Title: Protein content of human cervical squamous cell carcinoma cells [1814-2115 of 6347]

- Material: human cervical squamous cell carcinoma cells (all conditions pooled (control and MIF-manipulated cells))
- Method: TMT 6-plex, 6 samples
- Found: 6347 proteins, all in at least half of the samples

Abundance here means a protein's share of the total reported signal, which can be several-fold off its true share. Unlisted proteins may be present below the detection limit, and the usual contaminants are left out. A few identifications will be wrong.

Cdc42-interacting protein 4 (TRIP10) [Q15642]: 0.017%; Ribonuclease P protein subunit p30 (RPP30) [P78346]: 0.017%; Phosphatidylinositol 4-kinase alpha (PI4KA) [P42356]: 0.017%; ISY1-RAB43 [ENSP00000411822.1]: 0.017%; Integrin alpha-1 (ITGA1) [P56199]: 0.017%; Plakophilin-3 (PKP3) [Q9Y446]: 0.017%; Quinone oxidoreductase PIG3 (TP53I3) [Q53FA7]: 0.017%; Phosphatidylinositol 5-phosphate 4-kinase type-2 gamma (PIP4K2C) [Q8TBX8]: 0.017%; Sorting nexin-27 (SNX27) [Q96L92]: 0.016%; SLC38A1 [ENSP00000478907.1]: 0.016%; Phosphatidylinositol 3,4,5-trisphosphate 5-phosphatase 2 (INPPL1) [O15357]: 0.016%; Cell growth-regulating nucleolar protein (LYAR) [Q9NX58]: 0.016%; Carbonyl reductase [NADPH] 3 (CBR3) [O75828]: 0.016%; Pyridoxal kinase (PDXK) [O00764]: 0.016%; Long-chain-fatty-acid--CoA ligase 1 (ACSL1) [P33121]: 0.016%; KIF3A [ENSP00000385808.1]: 0.016%.
Protein disulfide-isomerase A5 (PDIA5) [Q14554]: 0.016%; Malectin (MLEC) [Q14165]: 0.016%; Chitobiosyldiphosphodolichol beta-mannosyltransferase (ALG1) [Q9BT22]: 0.016%; ATP-binding cassette sub-family B member 10, mitochondrial (ABCB10) [Q9NRK6]: 0.016%; Coiled-coil domain-containing protein 124 (CCDC124) [Q96CT7]: 0.016%; Striatin (STRN) [O43815]: 0.016%; Large ribosomal subunit protein eL30 (RPL30) [P62888]: 0.016%; Intersectin-2 (ITSN2) [Q9NZM3]: 0.016%; Proteasome assembly chaperone 1 (PSMG1) [O95456]: 0.016%; Splicing factor Cactin (CACTIN) [Q8WUQ7]: 0.016%; Nucleolar complex protein 3 homolog (NOC3L) [Q8WTT2]: 0.016%; Cation-dependent mannose-6-phosphate receptor (M6PR) [P20645]: 0.016%; CD44 antigen (CD44) [P16070]: 0.016%; E3 ubiquitin-protein ligase RNF114 (RNF114) [Q9Y508]: 0.016%; RPL35A [ENSP00000419117.1]: 0.016%; Beta-adducin (ADD2) [P35612]: 0.016%.
V-type proton ATPase subunit D (ATP6V1D) [Q9Y5K8]: 0.016%; Cytochrome c oxidase subunit 2 (MT-CO2) [P00403]: 0.016%; Trafficking protein particle complex subunit 4 (TRAPPC4) [Q9Y296]: 0.016%; Deoxyribonuclease-2-alpha (DNASE2) [O00115]: 0.016%; Gamma-tubulin complex component 3 (TUBGCP3) [Q96CW5]: 0.016%; Protein O-glucosyltransferase 1 (POGLUT1) [Q8NBL1]: 0.016%; Coronin-1C (CORO1C) [Q9ULV4]: 0.016%; Transcription factor p65 (RELA) [Q04206]: 0.016%; NPC2 [ENSP00000450502.1]: 0.016%; Protein timeless homolog (TIMELESS) [Q9UNS1]: 0.016%; Transmembrane protein 33 (TMEM33) [P57088]: 0.016%; SLC4A1AP [ENSP00000479964.1]: 0.016%; Thyroid receptor-interacting protein 6 (TRIP6) [Q15654]: 0.016%; Long-chain-fatty-acid--CoA ligase 5 (ACSL5) [Q9ULC5]: 0.016%; Large ribosomal subunit protein uL11 (RPL12) [P30050]: 0.016%; Erbin (ERBIN) [Q96RT1]: 0.016%.
6-phosphogluconolactonase (PGLS) [O95336]: 0.016%; Nucleolar protein 11 (NOL11) [Q9H8H0]: 0.016%; ESF1 homolog (ESF1) [Q9H501]: 0.016%; Complement component 1 Q subcomponent-binding protein, mitochondrial (C1QBP) [Q07021]: 0.016%; General transcription factor 3C polypeptide 2 (GTF3C2) [Q8WUA4]: 0.016%; Outer mitochondrial transmembrane helix translocase (ATAD1) [Q8NBU5]: 0.016%; 14 kDa phosphohistidine phosphatase (PHPT1) [Q9NRX4]: 0.016%; Histone acetyltransferase type B catalytic subunit (HAT1) [O14929]: 0.016%; CASP7 [ENSP00000358327.3]: 0.016%; CNN2 [ENSP00000456436.1]: 0.016%; Protein LSM14 homolog A (LSM14A) [Q8ND56]: 0.016%; Programmed cell death protein 5 (PDCD5) [O14737]: 0.016%; FAST kinase domain-containing protein 4 (TBRG4) [Q969Z0]: 0.016%; 7SK snRNA methylphosphate capping enzyme (MEPCE) [Q7L2J0]: 0.016%; Signal-induced proliferation-associated 1-like protein 1 (SIPA1L1) [O43166]: 0.016%; GTPase Era, mitochondrial (ERAL1) [O75616]: 0.016%.
60S ribosome subunit biogenesis protein NIP7 homolog (NIP7) [Q9Y221]: 0.016%; Exosome complex component RRP45 (EXOSC9) [Q06265]: 0.016%; STE20/SPS1-related proline-alanine-rich protein kinase (STK39) [Q9UEW8]: 0.016%; Probable serine carboxypeptidase CPVL (CPVL) [Q9H3G5]: 0.016%; Exocyst complex component 3 (EXOC3) [O60645]: 0.016%; Prolyl 4-hydroxylase subunit alpha-2 (P4HA2) [O15460]: 0.016%; tRNA (guanine(27)-N(2))-dimethyltransferase (TRMT1L) [Q7Z2T5]: 0.016%; Histone H2A type 2-A (H2AC18) [Q6FI13]: 0.016%; Alpha-mannosidase 2 (MAN2A1) [Q16706]: 0.016%; Agrin (AGRN) [O00468]: 0.016%; CCR4-NOT transcription complex subunit 10 (CNOT10) [Q9H9A5]: 0.016%; Growth hormone-inducible transmembrane protein (GHITM) [Q9H3K2]: 0.016%; Large ribosomal subunit protein eL13 (RPL13) [P26373]: 0.016%; V-type proton ATPase 116 kDa subunit a 2 (ATP6V0A2) [Q9Y487]: 0.016%; DNA damage-binding protein 2 (DDB2) [Q92466]: 0.016%; SH2/SH3 adapter protein NCK1 (NCK1) [P16333]: 0.016%.
Tetratricopeptide repeat protein 4 (TTC4) [O95801]: 0.016%; Arfaptin-1 (ARFIP1) [P53367]: 0.016%; Proteasome subunit beta type-4 (PSMB4) [P28070]: 0.016%; Protein GOLM2 (GOLM2) [Q6P4E1]: 0.016%; Proteasome assembly chaperone 2 (PSMG2) [Q969U7]: 0.016%; V-type proton ATPase subunit S1 (ATP6AP1) [Q15904]: 0.016%; Eukaryotic translation initiation factor 3 subunit K (EIF3K) [Q9UBQ5]: 0.016%; DNA ligase 1 (LIG1) [P18858]: 0.016%; ELOC [ENSP00000429596.1]: 0.016%; Phosphoacetylglucosamine mutase (PGM3) [O95394]: 0.016%; Nuclear pore glycoprotein p62 (NUP62) [P37198]: 0.016%; Cleavage and polyadenylation specificity factor subunit 3 (CPSF3) [Q9UKF6]: 0.016%; 17S U2 SnRNP complex component HTATSF1 (HTATSF1) [O43719]: 0.016%; Bromodomain-containing protein 3 (BRD3) [Q15059]: 0.016%; Actin-related protein 2/3 complex subunit 5-like protein (ARPC5L) [Q9BPX5]: 0.016%; NAD(+) hydrolase SARM1 (SARM1) [Q6SZW1]: 0.016%.
Protein SEC13 homolog (SEC13) [P55735]: 0.016%; Histone H1.5 (H1-5) [P16401]: 0.016%; Adenosine 5'-monophosphoramidase HINT1 (HINT1) [P49773]: 0.016%; FMR1-interacting protein NUFIP2 (NUFIP2) [Q7Z417]: 0.016%; Ras-related protein Rab-34 (RAB34) [Q9BZG1]: 0.016%; Lysosome-associated membrane glycoprotein 2 (LAMP2) [P13473]: 0.016%; Elongator complex protein 2 (ELP2) [Q6IA86]: 0.016%; Nucleolar protein 6 (NOL6) [Q9H6R4]: 0.016%; Guanine nucleotide-binding protein subunit alpha-11 (GNA11) [P29992]: 0.016%; Mitotic spindle assembly checkpoint protein MAD1 (MAD1L1) [Q9Y6D9]: 0.016%; Ras suppressor protein 1 (RSU1) [Q15404]: 0.016%; Ribosome biogenesis protein BRX1 homolog (BRIX1) [Q8TDN6]: 0.016%; NmrA-like family domain-containing protein 1 (NMRAL1) [Q9HBL8]: 0.016%; USP11 [ENSP00000366311.2]: 0.016%; Lysocardiolipin acyltransferase 1 (LCLAT1) [Q6UWP7]: 0.016%; Protein S100-A10 (S100A10) [P60903]: 0.016%.
Probable ATP-dependent RNA helicase DHX37 (DHX37) [Q8IY37]: 0.016%; CTD small phosphatase-like protein 2 (CTDSPL2) [Q05D32]: 0.015%; Tetratricopeptide repeat protein 38 (TTC38) [Q5R3I4]: 0.015%; NADH dehydrogenase [ubiquinone] 1 alpha subcomplex subunit 13 (NDUFA13) [Q9P0J0]: 0.015%; Peptidyl-prolyl cis-trans isomerase NIMA-interacting 1 (PIN1) [Q13526]: 0.015%; DNA-directed RNA polymerase III subunit RPC1 (POLR3A) [O14802]: 0.015%; Pre-mRNA cleavage complex 2 protein Pcf11 (PCF11) [O94913]: 0.015%; 28S rRNA (cytosine-C(5))-methyltransferase (NSUN5) [Q96P11]: 0.015%; Interferon-inducible double-stranded RNA-dependent protein kinase activator A (PRKRA) [O75569]: 0.015%; Chromatin target of PRMT1 protein (CHTOP) [Q9Y3Y2]: 0.015%; Cofilin-2 (CFL2) [Q9Y281]: 0.015%; MED24 [ENSP00000377684.1]: 0.015%; Nucleosome-remodeling factor subunit BPTF (BPTF) [Q12830]: 0.015%; N-acetyltaurine hydrolase (PTER) [Q96BW5]: 0.015%; LIM and SH3 domain protein 1 (LASP1) [Q14847]: 0.015%; Testis-expressed protein 10 (TEX10) [Q9NXF1]: 0.015%.
Cohesin subunit SA-1 (STAG1) [Q8WVM7]: 0.015%; N(G),N(G)-dimethylarginine dimethylaminohydrolase 1 (DDAH1) [O94760]: 0.015%; Probable ATP-dependent RNA helicase DDX47 (DDX47) [Q9H0S4]: 0.015%; DNA polymerase delta subunit 3 (POLD3) [Q15054]: 0.015%; Eukaryotic translation initiation factor 1A, X-chromosomal (EIF1AX) [P47813]: 0.015%; Deaminated glutathione amidase (NIT1) [Q86X76]: 0.015%; Eukaryotic translation initiation factor 4E (EIF4E) [P06730]: 0.015%; Junctional adhesion molecule A (F11R) [Q9Y624]: 0.015%; Actin-like protein 6A (ACTL6A) [O96019]: 0.015%; cAMP-dependent protein kinase type I-alpha regulatory subunit (PRKAR1A) [P10644]: 0.015%; Lysosomal alpha-glucosidase (GAA) [P10253]: 0.015%; Serine/arginine-rich splicing factor 6 (SRSF6) [Q13247]: 0.015%; General transcription factor 3C polypeptide 3 (GTF3C3) [Q9Y5Q9]: 0.015%; Importin subunit alpha-7 (KPNA6) [O60684]: 0.015%; G-patch domain and KOW motifs-containing protein (GPKOW) [Q92917]: 0.015%; RNA-binding protein 12B (RBM12B) [Q8IXT5]: 0.015%.
Golgi integral membrane protein 4 (GOLIM4) [O00461]: 0.015%; AT-rich interactive domain-containing protein 4A (ARID4A) [P29374]: 0.015%; Exosome complex component RRP42 (EXOSC7) [Q15024]: 0.015%; Acyl-CoA 6-desaturase (FADS2) [O95864]: 0.015%; Phosphatidylinositol 4-phosphate 5-kinase type-1 alpha (PIP5K1A) [Q99755]: 0.015%; Serine beta-lactamase-like protein LACTB, mitochondrial (LACTB) [P83111]: 0.015%; Queuine tRNA-ribosyltransferase catalytic subunit 1 (QTRT1) [Q9BXR0]: 0.015%; SAP30BP [ENSP00000463758.1]: 0.015%; Dehydrogenase/reductase SDR family member 7 (DHRS7) [Q9Y394]: 0.015%; Protein NDRG1 (NDRG1) [Q92597]: 0.015%; Volume-regulated anion channel subunit LRRC8A (LRRC8A) [Q8IWT6]: 0.015%; CYFIP-related Rac1 interactor B (CYRIB) [Q9NUQ9]: 0.015%; Histone-lysine N-methyltransferase EHMT1 (EHMT1) [Q9H9B1]: 0.015%; Sorting nexin-2 (SNX2) [O60749]: 0.015%; Cathepsin B (CTSB) [P07858]: 0.015%; Cytochrome c oxidase subunit 5B, mitochondrial (COX5B) [P10606]: 0.015%.
Inositol polyphosphate 1-phosphatase (INPP1) [P49441]: 0.015%; Adenylosuccinate synthetase isozyme 1 (ADSS1) [Q8N142]: 0.015%; Dolichyl-diphosphooligosaccharide--protein glycosyltransferase subunit MAGT1 (MAGT1) [Q9H0U3]: 0.015%; SLMAP [ENSP00000398661.1]: 0.015%; Beta-glucuronidase (GUSB) [P08236]: 0.015%; Serine/threonine-protein phosphatase 2A 55 kDa regulatory subunit B alpha isoform (PPP2R2A) [P63151]: 0.015%; Vasodilator-stimulated phosphoprotein (VASP) [P50552]: 0.015%; Rac GTPase-activating protein 1 (RACGAP1) [Q9H0H5]: 0.015%; Unconventional myosin-Vb (MYO5B) [Q9ULV0]: 0.015%; Nuclear receptor coactivator 5 (NCOA5) [Q9HCD5]: 0.015%; Splicing factor 3B subunit 5 (SF3B5) [Q9BWJ5]: 0.015%; EPM2A-interacting protein 1 (EPM2AIP1) [Q7L775]: 0.015%; Targeting protein for Xklp2 (TPX2) [Q9ULW0]: 0.015%; Serine/arginine-rich splicing factor 10 (SRSF10) [O75494]: 0.015%; U6 snRNA-associated Sm-like protein LSm2 (LSM2) [Q9Y333]: 0.015%; Wings apart-like protein homolog (WAPL) [Q7Z5K2]: 0.015%.
G patch domain-containing protein 8 (GPATCH8) [Q9UKJ3]: 0.015%; GDP-L-fucose synthase (GFUS) [Q13630]: 0.015%; Cytochrome c1, heme protein, mitochondrial (CYC1) [P08574]: 0.015%; ADP-dependent glucokinase (ADPGK) [Q9BRR6]: 0.015%; Interferon regulatory factor 2-binding protein 1 (IRF2BP1) [Q8IU81]: 0.015%; Iron-responsive element-binding protein 2 (IREB2) [P48200]: 0.015%; DDB1- and CUL4-associated factor 7 (DCAF7) [P61962]: 0.015%; Transcriptional repressor p66-beta (GATAD2B) [Q8WXI9]: 0.015%; U3 small nucleolar RNA-associated protein 6 homolog (UTP6) [Q9NYH9]: 0.015%; DnaJ homolog subfamily C member 11 (DNAJC11) [Q9NVH1]: 0.015%; GTP-binding protein 1 (GTPBP1) [O00178]: 0.015%; Rab11 family-interacting protein 1 (RAB11FIP1) [Q6WKZ4]: 0.015%; Cystatin-B (CSTB) [P04080]: 0.015%; UBE3A [ENSP00000381045.2]: 0.015%; Gamma-taxilin (TXLNG) [Q9NUQ3]: 0.015%; Iron-sulfur cluster assembly enzyme ISCU (ISCU) [Q9H1K1]: 0.015%.
U3 small nucleolar RNA-interacting protein 2 (RRP9) [O43818]: 0.015%; Acidic leucine-rich nuclear phosphoprotein 32 family member A (ANP32A) [P39687]: 0.015%; Myotubularin-related protein 12 (MTMR12) [Q9C0I1]: 0.015%; E3 ubiquitin-protein ligase BRE1B (RNF40) [O75150]: 0.015%; Cyclin-dependent kinase 4 (CDK4) [P11802]: 0.015%; MGMT [ENSP00000302111.7]: 0.015%; OCIA domain-containing protein 2 (OCIAD2) [Q56VL3]: 0.015%; SLIT-ROBO Rho GTPase-activating protein 2 (SRGAP2) [O75044]: 0.015%; Ribosome biogenesis protein BMS1 homolog (BMS1) [Q14692]: 0.015%; Small ribosomal subunit protein uS8 (RPS15A) [P62244]: 0.015%; Large ribosomal subunit protein mL65 (MRPS30) [Q9NP92]: 0.015%; Coatomer subunit epsilon (COPE) [O14579]: 0.015%; Large ribosomal subunit protein bL9m (MRPL9) [Q9BYD2]: 0.015%; RNA 3'-terminal phosphate cyclase (RTCA) [O00442]: 0.015%; Zinc finger CCCH domain-containing protein 4 (ZC3H4) [Q9UPT8]: 0.015%; Signal recognition particle 14 kDa protein (SRP14) [P37108]: 0.015%.
Histone-lysine N-methyltransferase EZH2 (EZH2) [Q15910]: 0.015%; Engulfment and cell motility protein 2 (ELMO2) [Q96JJ3]: 0.015%; GLYR1 [ENSP00000466570.1]: 0.015%; WD repeat-containing protein 75 (WDR75) [Q8IWA0]: 0.015%; Transcriptional repressor protein YY1 (YY1) [P25490]: 0.015%; Myotrophin (MTPN) [P58546]: 0.015%; Mitochondrial enolase superfamily member 1 (ENOSF1) [Q7L5Y1]: 0.015%; Serine/threonine-protein phosphatase 2A activator (PTPA) [Q15257]: 0.015%; Large ribosomal subunit protein uL16m (MRPL16) [Q9NX20]: 0.015%; SWI/SNF-related matrix-associated actin-dependent regulator of chromatin subfamily A member 2 (SMARCA2) [P51531]: 0.015%; Prefoldin subunit 5 (PFDN5) [Q99471]: 0.015%; FDXR [ENSP00000408595.2]: 0.015%; CD109 antigen (CD109) [Q6YHK3]: 0.015%; La-related protein 1 (LARP1) [Q6PKG0]: 0.015%; Catechol O-methyltransferase (COMT) [P21964]: 0.015%; Chromobox protein homolog 3 (CBX3) [Q13185]: 0.015%.
Small ribosomal subunit protein uS9m (MRPS9) [P82933]: 0.015%; BAG family molecular chaperone regulator 3 (BAG3) [O95817]: 0.015%; E1A-binding protein p400 (EP400) [Q96L91]: 0.015%; Ribose-phosphate pyrophosphokinase 2 (PRPS2) [P11908]: 0.015%; Nuclear inhibitor of protein phosphatase 1 (PPP1R8) [Q12972]: 0.015%; Prostaglandin E synthase 2 (PTGES2) [Q9H7Z7]: 0.015%; Alpha-centractin (ACTR1A) [P61163]: 0.015%; Sulfhydryl oxidase 2 (QSOX2) [Q6ZRP7]: 0.014%; TBC1 domain family member 5 (TBC1D5) [Q92609]: 0.014%; STIM1 [ENSP00000478059.1]: 0.014%; Beta-enolase (ENO3) [P13929]: 0.014%; Splicing factor 45 (RBM17) [Q96I25]: 0.014%; Xaa-Arg dipeptidase (PM20D2) [Q8IYS1]: 0.014%; Solute carrier family 12 member 3 (SLC12A3) [P55017]: 0.014%; SUN domain-containing protein 2 (SUN2) [Q9UH99]: 0.014%; Putative RNA-binding protein Luc7-like 2 (LUC7L2) [Q9Y383]: 0.014%.
Protein DDI1 homolog 2 (DDI2) [Q5TDH0]: 0.014%; Phosphopantothenate--cysteine ligase (PPCS) [Q9HAB8]: 0.014%; Mediator of RNA polymerase II transcription subunit 16 (MED16) [Q9Y2X0]: 0.014%; Farnesyl pyrophosphate synthase (FDPS) [P14324]: 0.014%; TBC1 domain family member 23 (TBC1D23) [Q9NUY8]: 0.014%; Tuftelin-interacting protein 11 (TFIP11) [Q9UBB9]: 0.014%; Transcriptional activator protein Pur-alpha (PURA) [Q00577]: 0.014%; Myristoylated alanine-rich C-kinase substrate (MARCKS) [P29966]: 0.014%; Metaxin-1 (MTX1) [Q13505]: 0.014%; PCMT1 [ENSP00000497225.1]: 0.014%; PXN [ENSP00000489840.1]: 0.014%; Actin-related protein 2/3 complex subunit 5 (ARPC5) [O15511]: 0.014%; Stomatin-like protein 2, mitochondrial (STOML2) [Q9UJZ1]: 0.014%; Phosphorylated adapter RNA export protein (PHAX) [Q9H814]: 0.014%; Isocitrate dehydrogenase [NAD] subunit gamma, mitochondrial (IDH3G) [P51553]: 0.014%; Ribosomal RNA-processing protein 8 (RRP8) [O43159]: 0.014%.
Protoporphyrinogen oxidase (PPOX) [P50336]: 0.014%; SUMF2 [ENSP00000498746.1]: 0.014%; COG4 [ENSP00000315775.5]: 0.014%; Ubiquitin-like protein 4A (UBL4A) [P11441]: 0.014%; 26S proteasome non-ATPase regulatory subunit 10 (PSMD10) [O75832]: 0.014%; Bromodomain-containing protein 4 (BRD4) [O60885]: 0.014%; AC023055.1 [ENSP00000447000.1]: 0.014%; MED23 [ENSP00000357037.1]: 0.014%; ACSF3 [ENSP00000497456.1]: 0.014%; Leukocyte surface antigen CD47 (CD47) [Q08722]: 0.014%; GrpE protein homolog 1, mitochondrial (GRPEL1) [Q9HAV7]: 0.014%; EARS2 [ENSP00000456467.1]: 0.014%; U3 small nucleolar RNA-associated protein 14 homolog A (UTP14A) [Q9BVJ6]: 0.014%; Cyclin-dependent kinase 9 (CDK9) [P50750]: 0.014%; NAD(P)H-hydrate epimerase (NAXE) [Q8NCW5]: 0.014%; Protein NipSnap homolog 1 (NIPSNAP1) [Q9BPW8]: 0.014%.
Rho GTPase-activating protein 29 (ARHGAP29) [Q52LW3]: 0.014%; GMPR2 [ENSP00000495732.1]: 0.014%; Polycomb protein SUZ12 (SUZ12) [Q15022]: 0.014%; Protein SON (SON) [P18583]: 0.014%; NudC domain-containing protein 1 (NUDCD1) [Q96RS6]: 0.014%; Cell division cycle protein 16 homolog (CDC16) [Q13042]: 0.014%; Protein FAM91A1 (FAM91A1) [Q658Y4]: 0.014%; Large ribosomal subunit protein eL34 (RPL34) [P49207]: 0.014%; SWI/SNF-related matrix-associated actin-dependent regulator of chromatin subfamily D member 1 (SMARCD1) [Q96GM5]: 0.014%; Ubiquitin recognition factor in ER-associated degradation protein 1 (UFD1) [Q92890]: 0.014%; Large ribosomal subunit protein bL19m (MRPL19) [P49406]: 0.014%; Guanine nucleotide-binding protein-like 1 (GNL1) [P36915]: 0.014%; DNA replication complex GINS protein PSF1 (GINS1) [Q14691]: 0.014%; Small ribosomal subunit protein eS25 (RPS25) [P62851]: 0.014%; RalBP1-associated Eps domain-containing protein 1 (REPS1) [Q96D71]: 0.014%; Mitochondrial glutamate carrier 1 (SLC25A22) [Q9H936]: 0.014%.
GPI-anchor transamidase component PIGS (PIGS) [Q96S52]: 0.014%; Acireductone dioxygenase (ADI1) [Q9BV57]: 0.014%; 3-hydroxy-3-methylglutaryl-coenzyme A reductase (HMGCR) [P04035]: 0.014%; SWI/SNF-related matrix-associated actin-dependent regulator of chromatin subfamily A containing DEAD/H box 1 (SMARCAD1) [Q9H4L7]: 0.014%; ZMYM3 [ENSP00000363100.1]: 0.014%; Cell division cycle protein 23 homolog (CDC23) [Q9UJX2]: 0.014%; Putative peptidyl-tRNA hydrolase PTRHD1 (PTRHD1) [Q6GMV3]: 0.014%; Integrin-linked kinase-associated serine/threonine phosphatase 2C (ILKAP) [Q9H0C8]: 0.014%; Prefoldin subunit 1 (PFDN1) [O60925]: 0.014%; Integrator complex subunit 4 (INTS4) [Q96HW7]: 0.014%; Multiple inositol polyphosphate phosphatase 1 (MINPP1) [Q9UNW1]: 0.014%; DNA repair endonuclease XPF (ERCC4) [Q92889]: 0.014%; Oxysterol-binding protein-related protein 11 (OSBPL11) [Q9BXB4]: 0.014%; Oxaloacetate tautomerase FAHD1, mitochondrial (FAHD1) [Q6P587]: 0.014%.